ARHGAP1 (Rho GTPase activating protein 1) in Macaca mulatta

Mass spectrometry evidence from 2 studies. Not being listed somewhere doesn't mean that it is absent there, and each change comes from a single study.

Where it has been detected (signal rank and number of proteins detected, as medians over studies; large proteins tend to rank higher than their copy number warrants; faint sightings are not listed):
- adrenal gland	#490 of 7100 (1 study)
- uterus	#460 of 4800 (1 study)
- lung	#530 of 6200 (1 study)
- pituitary gland	#640 of 7200 (1 study)
- ileocecum	#760 of 5300 (1 study)
- entorhinal cortex	#550 of 1300 (1 study)
- pancreas	#1300 of 5300 (1 study)
- dorsolateral prefrontal cortex	#600 of 1100 (1 study)